CTBP1 – C-terminal binding protein 1 in Macaca fascicularis

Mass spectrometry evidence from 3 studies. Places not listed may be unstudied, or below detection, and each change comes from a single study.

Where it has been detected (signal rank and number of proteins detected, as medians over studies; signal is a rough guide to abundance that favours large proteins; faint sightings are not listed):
- cerebral cortex | rank 660 of 5300 (1 study)
- spinal cord | rank 1200 of 5200 (1 study)
- liver | rank 1800 of 4300 (1 study)

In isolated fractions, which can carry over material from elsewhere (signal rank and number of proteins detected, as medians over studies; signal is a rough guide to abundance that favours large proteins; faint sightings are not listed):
- cerebral cortex, synaptosomes | rank 250 of 7900 (1 study)